# Macaca fascicularis GLRX5 (Glutaredoxin domain-containing protein) [A0A2K5VRT6]

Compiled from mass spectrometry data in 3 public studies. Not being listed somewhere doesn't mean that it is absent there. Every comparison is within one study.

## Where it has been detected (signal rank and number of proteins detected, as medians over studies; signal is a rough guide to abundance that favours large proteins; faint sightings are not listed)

  sperm  rank 880 of 1500 (1 study)
  liver  rank 3000 of 4300 (1 study)

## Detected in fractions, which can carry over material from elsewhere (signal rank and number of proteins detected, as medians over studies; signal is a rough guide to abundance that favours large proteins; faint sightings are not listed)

  cerebral cortex, synaptosomes  rank 900 of 7900 (1 study)